NCU02064 MICOS complex subunit in Neurospora crassa

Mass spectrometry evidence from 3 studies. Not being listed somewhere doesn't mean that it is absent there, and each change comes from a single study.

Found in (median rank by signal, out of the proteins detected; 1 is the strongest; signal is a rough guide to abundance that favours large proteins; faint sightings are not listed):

- cultured cells | #540 of 3200 (2 studies)
- conidia | #840 of 3600 (1 study)
- mycelium | #1200 of 3600 (1 study)